== PC 18:0_18:1 ==

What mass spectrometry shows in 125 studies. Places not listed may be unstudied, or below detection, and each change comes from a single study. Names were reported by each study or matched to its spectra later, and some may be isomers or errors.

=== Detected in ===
• blood plasma (Homo sapiens)	22 studies
• blood plasma (Mus musculus)	8 studies
• liver (Mus musculus)	7 studies
• heart (Mus musculus)	5 studies
• blood serum (Homo sapiens)	3 studies
• feces (Homo sapiens)	3 studies
• MIA PaCa-2 cells (Homo sapiens)	3 studies
• brain (Mus musculus)	3 studies
• cecal contents (Mus musculus)	3 studies
• blood serum (Mus musculus)	3 studies
• A549 cells (Homo sapiens)	2 studies
• left ventricle (Homo sapiens)	2 studies
• MDA-MB-231 cells (Homo sapiens)	2 studies
• PANC-1 cells (Homo sapiens)	2 studies
• Hep3B cells (Homo sapiens)	2 studies
• ear skin (Mus musculus)	2 studies
• feces (Mus musculus)	2 studies
• skeletal muscle (Mus musculus)	2 studies
• white adipose tissue (Mus musculus)	2 studies
• colon contents (Mus musculus)	2 studies
• CD8+ T cells (Mus musculus)	2 studies
• cerebrum (Mus musculus)	2 studies
• right ventricle (Ovis aries)	2 studies
• right ventricle (Rattus norvegicus)	2 studies
• blood plasma (Rattus norvegicus)	2 studies
• bulb (Allium sativum)	1 study
• aerial parts (Arabidopsis thaliana)	1 study
• shoot (Arabidopsis thaliana)	1 study
• skeletal muscle (Bos taurus)	1 study
• MDCK cells (Canis lupus familiaris)	1 study
• 1771 cells (Canis lupus familiaris)	1 study
• 17CM98 cells (Canis lupus familiaris)	1 study
• Abram cells (Canis lupus familiaris)	1 study
• Angus cells (Canis lupus familiaris)	1 study
• Bliley cells (Canis lupus familiaris)	1 study
• C2 cells (Canis lupus familiaris)	1 study
• CML10C2 cells (Canis lupus familiaris)	1 study
• CML6M cells (Canis lupus familiaris)	1 study
• CMT12 cells (Canis lupus familiaris)	1 study
• CMT27 cells (Canis lupus familiaris)	1 study
• CTAC cells (Canis lupus familiaris)	1 study
• Cindy-HSA cells (Canis lupus familiaris)	1 study
• D17 cells (Canis lupus familiaris)	1 study
• DH82 cells (Canis lupus familiaris)	1 study
• Den-HSA cells (Canis lupus familiaris)	1 study
• Gracie cells (Canis lupus familiaris)	1 study
• HMPOS cells (Canis lupus familiaris)	1 study
• Jones cells (Canis lupus familiaris)	1 study
• Kinsey cells (Canis lupus familiaris)	1 study
• McKinley cells (Canis lupus familiaris)	1 study
• Moresco cells (Canis lupus familiaris)	1 study
• Nike cells (Canis lupus familiaris)	1 study
• OS24 cells (Canis lupus familiaris)	1 study
• OSA8 cells (Canis lupus familiaris)	1 study
• PARKS cells (Canis lupus familiaris)	1 study
• SB cells (Canis lupus familiaris)	1 study
• STSA-1 cells (Canis lupus familiaris)	1 study
• Tyler1 cells (Canis lupus familiaris)	1 study
• Tyler2 cells (Canis lupus familiaris)	1 study
• Yamane cells (Canis lupus familiaris)	1 study
• skeletal muscle (Danio rerio)	1 study
• fruit (Fragaria x ananassa)	1 study
• whole body (Haemonchus contortus)	1 study
• HEK293 cells (Homo sapiens)	1 study
• dried blood spots (Homo sapiens)	1 study
• tongue (Homo sapiens)	1 study
• liver (Homo sapiens)	1 study
• dedifferentiated liposarcoma cells (Homo sapiens)	1 study
• bone (Homo sapiens)	1 study
• fallopian tube epithelial cells (Homo sapiens)	1 study
• ovarian cancer cells (Homo sapiens)	1 study
• A375 cells (Homo sapiens)	1 study
• A549 cells (Homo sapiens with Rickettsia parkeri)	1 study
• umbilical cord blood plasma (Homo sapiens)	1 study
• HCT116 spheroids (Homo sapiens)	1 study
• HT-29 spheroids (Homo sapiens)	1 study
• cerebrospinal fluid (Homo sapiens)	1 study
• aortic valve (Homo sapiens)	1 study
• U2OS cells (Homo sapiens)	1 study
• MCF-7 cells (Homo sapiens)	1 study
• T-47D cells (Homo sapiens)	1 study
• temporal cortex (Brodmann area 38) (Homo sapiens)	1 study
• RCC4 cells (Homo sapiens)	1 study
• dorsolateral prefrontal cortex (Homo sapiens)	1 study
• HT-1080 cells (Homo sapiens)	1 study
• adipocyte spheroids (Homo sapiens)	1 study
• liver (Macaca fascicularis)	1 study
• blood serum (Macaca fascicularis)	1 study
• hepatic portal vein serum (Macaca fascicularis)	1 study
• brain (Mesocricetus auratus)	1 study
• C2C12 cells (Mus musculus)	1 study
• adrenal gland (Mus musculus)	1 study
• brown adipose tissue (Mus musculus)	1 study
• eye (Mus musculus)	1 study
• kidney (Mus musculus)	1 study
• small intestine (Mus musculus)	1 study
• testis (Mus musculus)	1 study
• cecal contents (Mus musculus with Clostridioides difficile)	1 study
• optic nerve (Mus musculus)	1 study
• bone marrow-derived macrophages (Mus musculus)	1 study
• skin (Mus musculus)	1 study
• blood plasma (Mus musculus with Plasmodium chabaudi)	1 study
• cecum (Mus musculus with Escherichia coli)	1 study
• cecum (Mus musculus)	1 study
• retina (Mus musculus)	1 study
• spleen B cells (Mus musculus)	1 study
• embryonic fibroblasts (Mus musculus)	1 study
• hippocampus (Mus musculus)	1 study
• isocortex (Mus musculus)	1 study
• cultured kidney cells (Mus musculus)	1 study
• lung (Mus musculus)	1 study
• lung (Mus musculus with Mycobacterium tuberculosis)	1 study
• colon mucosa (Mus musculus)	1 study
• inguinal adipose tissue (Mus musculus)	1 study
• perigonadal adipose tissue (Mus musculus)	1 study
• KPC cells (Mus musculus)	1 study
• stomach contents (Mus musculus)	1 study
• proximal small intestine contents (Mus musculus)	1 study
• mid small intestine contents (Mus musculus)	1 study
• distal small intestine contents (Mus musculus)	1 study
• NIH-3T3 cells (Mus musculus)	1 study
• heart ventricle (Mus musculus)	1 study
• liver tumor (Mus musculus)	1 study
• bronchoalveolar lavage fluid (Mus musculus)	1 study
• gastrocnemius muscle (Mus musculus)	1 study
• spinal cord (Mus musculus)	1 study
• cultured cells (Mycoplasma mycoides)	1 study
• spleen (Myotis lucifugus)	1 study
• spleen (Myotis lucifugus with Pseudogymnoascus destructans)	1 study
• white adipose tissue (Myotis lucifugus)	1 study
• leaf (Ocimum basilicum)	1 study
• aerial parts (Oryza sativa)	1 study
• aerial parts (Solanum melongena)	1 study
• optic chiasm (Xenopus laevis)	1 study
• optic tectum (Xenopus laevis)	1 study
• feces (microbial community with Homo sapiens)	1 study

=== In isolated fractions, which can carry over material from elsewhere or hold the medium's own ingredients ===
• egg, lipid extract (Apis mellifera)	1 study
• skeletal muscle, mitochondria (Homo sapiens)	1 study
• frontal cortex, extracellular vesicles (Homo sapiens)	1 study
• endothelial cells, extracellular vesicles (Mus musculus)	1 study
• heart, mitochondria (Mus musculus)	1 study
• NIH-3T3 cells, nucleus (Mus musculus)	1 study
• NIH-3T3 cells, membranes (Mus musculus)	1 study
• skeletal muscle, mitochondria (Mus musculus)	1 study
• blood plasma, lipoprotein fractions (Mus musculus)	1 study
• kidney cortex, mitochondria (Rattus norvegicus)	1 study

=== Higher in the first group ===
• human A549 lung cancer cells with doxycycline-inducible NRF2 shRNA and rescue construct; doxycycline vs no doxycycline, full-length NRF2 construct: 1.6x (n=4)
• human A549 lung cancer cells with doxycycline-inducible NRF2 shRNA and rescue construct; full-length NRF2 vs luciferase construct, both with doxycycline: 1.7x (n=4)
• adipose tissue of wild-caught male Mozambique tilapia from Loskop Dam; pansteatitis vs healthy, in males: 4.8x (n=9)
• EDTA blood plasma of 10-month-old male db/db mice vs EDTA blood plasma of 10-month-old male db/m mice; db/db diabetic vs db/m control, both at daytime (ZT5): 2.2x (n=4)
• EDTA blood plasma of 10-month-old male db/db mice vs EDTA blood plasma of 10-month-old male db/m mice; db/db diabetic vs db/m control, both at night (ZT17): 1.8x (n=3)
• blood plasma of male C57BL/6 mice; high-fat diet for 10 weeks vs chow diet, both in adult mice: 2.1x (n=10)
• plasma of female mice with experimental autoimmune encephalomyelitis; lauric acid-rich diet vs normal chow, both with vehicle: 4.7x (n=9)
• bone marrow-derived macrophages from male C57BL/6J mice; TLR2 ligand (48 h) vs untreated: 1.9x (n=4)
• bone marrow-derived macrophages from male C57BL/6J mice; TLR3 ligand (48 h) vs untreated: 2x (n=4)
• bone marrow-derived macrophages from male C57BL/6J mice; TLR4 ligand (48 h) vs untreated: 2.7x (n=4)
• bone marrow-derived macrophages from male C57BL/6J mice; TLR7 ligand (48 h) vs untreated: 2.7x (n=4); this study has 3 more such comparisons
• bone marrow-derived macrophages differentiated in culture from C57BL/6J mice; TLR3 ligand (24 h) vs untreated: 1.7x (n=4)
• bone marrow-derived macrophages differentiated in culture from C57BL/6J mice; TLR4 ligand (24 h) vs untreated: 1.7x (n=4)
• bone marrow-derived macrophages differentiated in culture from C57BL/6J mice; TLR2 ligand (48 h) vs untreated: 1.8x (n=4)
• bone marrow-derived macrophages differentiated in culture from C57BL/6J mice; TLR4 ligand (48 h) vs untreated: 2.3x (n=4); this study has 2 more such comparisons
• bone marrow-derived macrophages from C57BL/6J mice; TLR2 ligand (48 h) vs untreated, wild type: 2x (n=4)
• bone marrow-derived macrophages from C57BL/6J mice; TLR3 ligand (48 h) vs untreated, wild type: 1.8x (n=3)
• bone marrow-derived macrophages from C57BL/6J mice; TLR4 ligand (48 h) vs untreated, wild type: 2.8x (n=4)
• bone marrow-derived macrophages from C57BL/6J mice; TLR2 ligand (48 h) vs untreated, TRIF knockout: 1.7x (n=4); this study has 2 more such comparisons
• bone marrow-derived macrophages from C57BL/6J mice; TLR2 ligand (48 h) vs untreated: 2x (n=4)
• bone marrow-derived macrophages from C57BL/6J mice; TLR3 ligand (48 h) vs untreated: 1.9x (n=4)
• bone marrow-derived macrophages from C57BL/6J mice; TLR4 ligand (48 h) vs untreated: 3.4x (n=4)
• bone marrow-derived macrophages from C57BL/6J mice; TLR7 ligand (48 h) vs untreated: 2.6x (n=4); this study has 2 more such comparisons
• bone marrow-derived macrophages from C57BL/6J mice, wild-type; TLR3 ligand vs untreated: 1.8x (n=4)
• bone marrow-derived macrophages from C57BL/6J mice, wild-type; TLR4 ligand vs untreated: 2.7x (n=4)
• bone marrow-derived macrophages from C57BL/6J mice, wild-type; TLR4 ligand plus interferon-gamma vs untreated: 2.9x (n=4)
• bone marrow-derived macrophages from C57BL/6J mice, IFNAR knockout; TLR4 ligand vs untreated, in IFNAR knockout cells: 1.7x (n=4)
• bone marrow-derived macrophages from C57BL/6J mice, IFNAR knockout; TLR4 ligand plus interferon-gamma vs untreated, in IFNAR knockout cells: 1.6x (n=4)
• cecal content of cefoperazone-treated adult C57BL/6 mice; 30 h after C. difficile challenge vs before challenge: 3.3x (n=7)
• ventricles of 26-week-old female mice; dilated cardiomyopathy vs non-transgenic, both on standard chow: 2.6x (n=8)
• ventricles of 26-week-old male mice; dilated cardiomyopathy vs non-transgenic, both on standard chow: 2.5x (n=7)
• human MCF-7 breast cancer cells; giredestrant plus palbociclib (7 days) vs DMSO: 1.6x (n=4)
• ventricles of approximately 20-week-old male FVB/N mice; caPI3K transgene (homozygous) vs non-transgenic, males: 1.5x (n=8)

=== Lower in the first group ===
• blood plasma of 26-week-old female mice; alkylglycerol diet vs standard chow, in dilated cardiomyopathy: 1.9x (n=7)
• blood plasma of 26-week-old female mice; alkylglycerol diet vs standard chow, in non-transgenic mice: 2.1x (n=11)
• blood plasma of 26-week-old male mice; alkylglycerol diet vs standard chow, in dilated cardiomyopathy: 1.9x (n=8)
• anterior midshaft tibial cortical bone of human female body donors; skeletonised bone after 219-872 days outdoors vs fresh bone before placement: 12x (n=4)
• bone marrow-derived macrophages from male C57BL/6J mice; acetylated LDL preload vs untreated: 1.9x (n=4)
• cocoon shells of the silkworm Bombyx mori; historical vs contemporary cocoons: 51x (n=25)
• ear skin of mice at 10 weeks of age; Spade vs wild type at 10 weeks: 1.6x (n=3)
• liver of 6-week-old male C57BL/6J mice; Scd1-defective (Scd1 ab-2J) vs wild type: 1.9x (n=5)
• human MDA-MB-231 breast cancer cells; Zeb1 stable knockdown vs shCtrl control: 4.7x (n=9)
• human Panc1 pancreatic ductal adenocarcinoma cells; gemcitabine-resistant vs control: 1.5x (n=3)
• urine of adult human donors; Alport syndrome vs diabetic kidney disease: 1.6x (n=15)